## Heme-binding protein (BP2411) in Bordetella pertussis

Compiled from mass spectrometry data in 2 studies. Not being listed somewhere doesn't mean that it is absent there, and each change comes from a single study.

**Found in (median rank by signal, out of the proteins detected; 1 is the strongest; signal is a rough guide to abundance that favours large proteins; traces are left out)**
cultured cells; rank 340 of 1700 (2 studies, 300 to 390)

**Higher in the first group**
Bordetella pertussis Tohama I cultured in Steiner-Scholte medium | hfq deletion vs wild type, both in iron-depleted medium | 2.3x (n=4)

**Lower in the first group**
Bordetella pertussis Tohama I cultured in Steiner-Scholte medium | iron-depleted vs iron-replete medium, wild type | 2.1x (n=4)